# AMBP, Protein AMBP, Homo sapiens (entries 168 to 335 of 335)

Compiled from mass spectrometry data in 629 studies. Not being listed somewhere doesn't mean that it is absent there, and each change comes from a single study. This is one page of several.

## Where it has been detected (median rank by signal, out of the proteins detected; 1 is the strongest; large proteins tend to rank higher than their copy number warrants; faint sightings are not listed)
- intestine — rank 1100 of 2400 (2 studies, 800 to 1300)
- pancreas — rank 1300 of 3600 (6 studies, 520 to 3000)
- head and neck squamous cell carcinoma tumor — rank 2100 of 9200 (1 study)
- tumor — rank 1800 of 6200 (1 study)
- skeletal muscle fibers — rank 1100 of 2200 (3 studies, 960 to 1500)
- heart left ventricle — rank 1300 of 3100 (5 studies, 760 to 1400)
- adrenal gland — rank 1800 of 6300 (3 studies, 1200 to 2400)
- pleura — rank 1700 of 5500 (1 study)
- meningioma — rank 920 of 1600 (2 studies, 510 to 1300)
- pancreatic islets — rank 1700 of 5200 (2 studies, 1400 to 2000)
- saliva (microbial community with Homo sapiens) — rank 880 of 1400 (1 study)
- medulloblastoma — rank 2100 of 7700 (2 studies, 1500 to 2800)
- appendix — rank 1100 of 2000 (1 study)
- platelets — rank 1400 of 3300 (2 studies, 720 to 2100)
- hepatocytes — rank 1500 of 3500 (7 studies, 910 to 1900)
- colorectal adenoma — rank 1800 of 5200 (2 studies, 1500 to 2100)
- breast tumor — rank 1400 of 3200 (7 studies, 420 to 2200)
- right ventricle myocardium — rank 1300 of 2600 (1 study)
- amnion — rank 1200 of 2100 (1 study)
- olfactory bulb — rank 1500 of 3300 (1 study)
- medulla oblongata — rank 1500 of 2900 (1 study)
- spleen — rank 1600 of 3200 (1 study)
- naive T cells — rank 2200 of 5400 (1 study)
- epithelium overlying fibroblastic foci — rank 1500 of 2500 (1 study)
- ileum — rank 1800 of 3500 (1 study)
- blood platelets — rank 1900 of 3700 (2 studies, 1700 to 2000)
- medulloblastoma tumor — rank 2900 of 8300 (1 study)
- mammary xenograft tumor (Homo sapiens with Mus musculus) — rank 2900 of 8100 (1 study)
- peripheral blood mononuclear cells — rank 2700 of 6600 (1 study)
- rectal cancer — rank 2100 of 4000 (1 study)
- pancreatic tumor epithelium — rank 1900 of 3200 (1 study)
- endometrium — rank 2300 of 4000 (1 study)
- CA1 region of hippocampus — rank 2700 of 5300 (1 study)
- neutrophils — rank 2800 of 5000 (1 study)
- brain — rank 2800 of 5100 (3 studies, 1300 to 3600)
- colon goblet cells — rank 3300 of 6800 (1 study)
- perirhinal cortex — rank 2800 of 4900 (1 study)
- high-grade glioma — rank 2700 of 4600 (1 study)
- brainstem — rank 2600 of 4000 (1 study)
- cerebellum — rank 2600 of 3700 (1 study)
- Burkitt lymphoma tumor — rank 3300 of 4900 (1 study)
- cerebral cortex — rank 3700 of 5600 (3 studies, 3000 to 4200)

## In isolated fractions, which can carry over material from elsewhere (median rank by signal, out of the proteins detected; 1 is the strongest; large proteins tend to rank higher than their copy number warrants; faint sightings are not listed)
- urine, light chain extract — rank 2 of 160 (1 study)
- HepG2 cells, culture medium — rank 7 of 1100 (1 study)
- urine, glycosaminoglycan glycopeptide enrichment — rank 1 of 21 (1 study)
- amniotic fluid, depleted of abundant proteins (Homo sapiens with Human cytomegalovirus) — rank 12 of 960 (1 study)
- blood plasma, perchloric acid-soluble fraction — rank 11 of 660 (1 study)
- lung, extracellular matrix — rank 11 of 320 (1 study)
- wastewater, soluble fraction (Homo sapiens with Sus scrofa with Gallus gallus with Bos taurus with Rattus norvegicus with Mus musculus) — rank 22 of 620 (1 study)
- primary hepatocytes, culture medium — rank 27 of 870 (1 study)
- blood plasma, depleted of abundant proteins — rank 24 of 430 (43 studies, middle half 16 to 43)
- synovial fluid, depleted of abundant proteins — rank 24 of 350 (1 study)
- amniotic fluid, extracellular vesicles — rank 75 of 3400 (3 studies, 54 to 100)
- blood plasma, depleted of abundant proteins (Homo sapiens with Salmonella enterica) — rank 29 of 350 (1 study)
- ascites, depleted of abundant proteins — rank 32 of 420 (1 study)
- palmar fascia, decellularized extracellular matrix — rank 33 of 430 (1 study)
- blood serum, depleted of abundant proteins — rank 33 of 420 (19 studies, middle half 28 to 48)
- urine, extracellular vesicles — rank 54 of 1100 (11 studies, middle half 15 to 170)
- aqueous humor, depleted of abundant proteins — rank 42 of 530 (1 study)
- blood serum, pH 7 detergent phase fraction — rank 24 of 170 (1 study)
- lung, insoluble fraction — rank 70 of 1400 (1 study)
- ascites, extracellular vesicles — rank 78 of 1600 (2 studies, 19 to 140)
- blood serum, extracellular vesicles — rank 50 of 580 (2 studies, 27 to 72)
- glomerulus, extracellular matrix-enriched fraction — rank 77 of 1100 (1 study)
- kidney tubulointerstitium, extracellular matrix-enriched fraction — rank 93 of 1500 (1 study)
- blood plasma, HDL — rank 37 of 200 (1 study)
- blood serum, pH 11 detergent phase fraction — rank 34 of 160 (1 study)
- kidney machine perfusate, depleted of abundant proteins — rank 68 of 600 (1 study)
- blood serum, pH 3 aqueous phase fraction — rank 32 of 130 (1 study)
- blood serum, pH 7 aqueous phase fraction — rank 39 of 170 (1 study)
- blood serum, pH 11 aqueous phase fraction — rank 40 of 180 (1 study)
- palmar fascia, culture medium — rank 36 of 140 (1 study)
- aorta, anion exchange early peak — rank 110 of 1200 (1 study)
- cord blood plasma, depleted of abundant proteins — rank 39 of 140 (1 study)
- ascites, soluble fraction — rank 66 of 380 (1 study)
- platelet-rich fibrin bioink secretome, secretome — rank 40 of 130 (1 study)
- vitreous humor, depleted of abundant proteins — rank 51 of 210 (1 study)
- blood serum, extracellular vesicles (Homo sapiens with Mycobacterium tuberculosis) — rank 71 of 390 (1 study)
- hemodialysis filter membrane eluate, eluate — rank 120 of 1000 (1 study)
- bronchoalveolar lavage fluid, depleted of abundant proteins — rank 130 of 1200 (2 studies, 73 to 190)
- blood, depleted of abundant proteins — rank 100 of 710 (1 study)
- cerebrospinal fluid, depleted of abundant proteins — rank 100 of 730 (4 studies, 78 to 120)
- aorta, heparin cation exchange peak — rank 170 of 1900 (1 study)
- musculoskeletal amyloidoma, Congo red-positive regions — rank 62 of 260 (1 study)
- aorta, whole extract — rank 140 of 1200 (1 study)
- aorta, anion exchange late peak — rank 130 of 1200 (1 study)
- lung scaffold, decellularized extracellular matrix — rank 90 of 480 (1 study)
- aortic valve, core matrisome extract — rank 110 of 740 (1 study)
- lung, extracellular vesicles — rank 180 of 1800 (1 study)
- leukocyte- and platelet-rich fibrin, culture medium — rank 120 of 900 (1 study)
- blood plasma, extracellular vesicles — rank 140 of 930 (11 studies, middle half 40 to 170)
- cerebrospinal fluid, extracellular vesicles — rank 180 of 1300 (1 study)
- pericardial fluid, depleted of abundant proteins — rank 100 of 380 (1 study)
- skin, cellular extract — rank 210 of 1500 (1 study)
- platelets, secretome — rank 240 of 1900 (1 study)
- atherosclerotic plaque, culture medium — rank 120 of 470 (1 study)
- carotid atherosclerotic plaque, extracellular vesicles — rank 180 of 980 (2 studies, 110 to 250)
- skin, soluble ECM extract — rank 160 of 700 (1 study)
- lung, soluble fraction — rank 360 of 2300 (1 study)
- aortic valve, extracellular vesicles — rank 250 of 900 (1 study)
- cerebrospinal fluid, bead-enriched fraction — rank 250 of 880 (1 study)
- retina, RIPA buffer extract — rank 900 of 4600 (1 study)
- retina, lysis buffer extract — rank 1300 of 4400 (1 study)

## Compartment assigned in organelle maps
- nucleus — NCI-H727 cells

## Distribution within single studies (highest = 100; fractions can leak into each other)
- hepatocytes 100, Kupffer cells 16
- skull 100, vertebra 74, pelvis 45
- stromal vascular fraction 100, white adipose tissue 34
- fractions of blood serum: monomeric IgA1 fraction 100, IgA1 immune complex fraction 16, polymeric IgA1 fraction 10
- fractions of blood plasma: depleted of abundant proteins 100, whole 68, extracellular vesicles 36
- gastric tumor stroma 100, gastric tumor tissue immune cells 29, gastric tumor tissue 6
- fractions of aorta: anion exchange early peak 100, whole extract 58, anion exchange late peak 46
- fractions of aorta: heparin cation exchange peak 100, whole extract 64, anion exchange late peak 42

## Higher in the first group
- blood plasma of adult humans depleted of 14 abundant proteins | dilated cardiomyopathy vs healthy controls | 7.9x (n=25)
- cerebrospinal fluid from human patients | subarachnoid hemorrhage vs control | 2.1x (n=4)
- 3D spheroids of primary human hepatocytes | serum-free substitute vs fetal bovine serum at seeding, 2 weeks culture | 1.6x (n=4)
- liver tissue of hepatocellular carcinoma patients | hepatocellular carcinoma tumor vs matched adjacent non-tumor tissue | 1.7x (n=8)
- formalin-fixed paraffin-embedded pancreas tissue from people | pancreatic ductal adenocarcinoma vs normal | 1.7x (n=9)
- urine of adult people | CKD stage 5 vs healthy controls | 2.3x (n=6)
- urine of adult people | CKD stage 5 vs CKD stage 1 | 3.5x (n=9)
- urine of people in living kidney transplantation | recipients 4 weeks after transplantation vs donors before transplantation | 3.1x (n=23)
- urine of people in living kidney transplantation | recipients 1 year after transplantation vs donors before transplantation | 3.7x (n=4)
- tissue-engineered human veins | reconditioning with whole blood vs decellularized | 5.7x (n=15)

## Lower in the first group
- adrenal gland tissue from children | adrenocortical tumour vs normal adrenal tissue | 3.1x (n=32)
- amniotic fluid supernatant from human fetal pregnancies | myelomeningocele vs healthy fetuses | 1.6x (n=18)
- extracellular vesicles isolated from human amniotic fluid | term vs second trimester gestation | 3.7x (n=6)
- blood plasma proteins enriched on silica beads from COVID-19 patients | acute-phase COVID-19 vs recovery phase | 2.1x (n=16)
- large extracellular vesicles isolated from blood plasma of healthy adults | 7 days storage vs immediate processing, citrate tube | 6.1x (n=3)
- extracellular vesicles isolated from human blood plasma | severe vs mild COVID-19 | 1.7x (n=8)
- surgically resected breast tissue from patients with triple-negative breast cancer | triple-negative breast tumor vs matched adjacent non-tumor tissue | 4.1x (n=9)
- human carotid artery tissue | complicated lesion vs atheromatous plaque | 2.6x (n=5)
- cerebrospinal fluid from human donors | 1% blood spike-in vs no blood | 2.8x (n=4)
- extracellular vesicles isolated from the interstitium of human colon tissue | colon tumour vs non-tumour mucosa | 3.2x (n=10)
- colon tissue of patients with metastatic colorectal cancer | primary colorectal carcinoma vs normal adjacent mucosa | 3.1x (n=4)
- colon tissue from colorectal cancer patients | colorectal cancer tumor vs adjacent normal tissue | 1.5x (n=45)
- colorectal adenocarcinoma tissue of colorectal cancer patients vs colonic mucosa of colorectal cancer patients | colorectal adenocarcinoma vs matched benign colonic mucosa | 1.7x (n=15)
- microdissected parenchymal regions of pancreas from pancreatic ductal adenocarcinoma patients | neoplastic parenchyma vs histologically healthy acinar parenchyma | 1.6x (n=9)
- adjacent non-tumour kidney tissue from patients with chromophobe renal cell carcinoma | chromophobe renal cell carcinoma tumour vs adjacent healthy kidney tissue | 6.4x (n=10)
- RIPA-soluble protein fraction of human liver tissue | severe alcohol-related hepatitis vs healthy liver | 2.1x (n=11)
- RIPA-insoluble protein fraction of human liver tissue | severe alcohol-related hepatitis vs healthy liver | 3.6x (n=11)
- surgically resected lung tissue from lung adenocarcinoma patients | lung adenocarcinoma vs matched adjacent normal lung | 2.2x (n=22)
- lung tissue of non-small cell lung cancer patients | lung tumor vs normal tumor-adjacent tissue | 2x (n=25)
- airway cells laser-microdissected from human lung tissue sections | fibrotic honeycomb airways vs non-fibrotic control airways | 2.8x (n=6)
- human palmar fascia tissue explants | Dupuytren's cord vs normal palmar fascia | 2.9x (n=4)
- human palmar fascia tissue explants | Dupuytren's nodule vs normal palmar fascia | 5.4x (n=4)
- primary human hepatocytes in culture | diclofenac (6 h) vs untreated | 1.6x (n=3)
- skin biopsies of human volunteers and psoriasis patients | psoriatic lesional skin vs healthy skin | 2.7x (n=5)
- skin biopsies of human volunteers and psoriasis patients | lesional vs normally looking skin of psoriasis patients | 1.7x (n=5)
- full-thickness skin biopsies from leg wounds of healthy older adults | 2 days after wounding vs 1 day after wounding | 1.3x (n=14)
- urothelial bladder cancer tissue from patients | stage T1 grade 2-3 vs stage Ta grade 1 tumours | 2.7x (n=6)
- urothelial bladder cancer tissue from patients | stage T2-T3 grade 3 vs stage Ta grade 1 tumours | 2x (n=6)

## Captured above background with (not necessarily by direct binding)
- human serum proteins bound to EndoTAG-1 liposomes | UV photo-crosslinked vs non-crosslinked | 2.3x (n=6, technical repeats)

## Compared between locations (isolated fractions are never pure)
- Homo sapiens | primary adipocytes vs stromal vascular fraction | 10x lower (n=7)
- guanidine-HCl extracts of thoracic aortic aneurysm tissue from patients | anion exchange early peak vs protein extract | 1.7x higher (n=3)
- guanidine-HCl extracts of thoracic aortic aneurysm tissue from patients | anion exchange late peak vs early peak | 1.9x lower (n=3)
- Homo sapiens ascites | EV-rich SEC fraction vs bulk protein SEC fraction | 3.1x lower (n=12)
- Homo sapiens blood serum | IgA1 immune complex fraction vs monomeric IgA1 fraction | 12x lower (n=11)
- Homo sapiens blood serum | polymeric IgA1 fraction vs monomeric IgA1 fraction | 9.9x lower (n=9)
- laser-capture microdissected formalin-fixed lung tissue from humans | epithelium overlying fibroblastic foci vs IPF alveoli | 1.7x lower (n=11)
- Homo sapiens | tumor cell regions vs cancer-associated fibroblast regions | 13x lower (n=3)
- Homo sapiens | hepatic stellate cells vs hepatocytes | quantified only in Hepatocytes (n=3)
- Homo sapiens | liver sinusoidal endothelial cells vs hepatocytes | quantified only in Hepatocytes (n=3)
- laser-microdissected formalin-fixed paraffin-embedded lung sections from people with idiopathic pulmonary fibrosis | blood vessels vs alveoli | 10x higher (n=3)
- Homo sapiens | islets vs exocrine tissue, non-pregnant | 1.7x lower (n=6)
- Homo sapiens | stroma vs tumor epithelium | 16x higher (n=15)
- Homo sapiens | red blood cells vs dermal interstitial fluid | 1600x lower (n=5)
- Homo sapiens | skull vs pelvis | 2.2x higher (n=15)
- Homo sapiens | tumor cell compartment vs stroma compartment, primary tumor | 12x lower (n=12)
- Homo sapiens | subacromial bursa vs supraspinatus tendon | 2.8x lower (n=7)